# GPER1 (G-protein coupled estrogen receptor 1), Homo sapiens

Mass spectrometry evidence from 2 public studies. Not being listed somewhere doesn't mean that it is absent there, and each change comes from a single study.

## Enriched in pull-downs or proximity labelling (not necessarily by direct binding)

- streptavidin pull-downs of biotinylated proteins from human HEK293T cells transiently expressing APEX2 fusion proteins | GPER1-APEX2 proximity labelling vs APEX2-NES control | quantified only in GPER1-APEX2 (n=3)
- streptavidin pull-downs of biotinylated proteins from human HEK293T cells transiently expressing APEX2 fusion proteins | GPER1-APEX2 with estradiol vs APEX2-NES control | quantified only in GPER1-APEX2 + E2 (n=3)

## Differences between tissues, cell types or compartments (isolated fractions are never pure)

- cortical brain tissue of healthy adult humans | isolated cerebral vessels vs bulk cortical tissue | quantified only in Isolated vessels (n=4)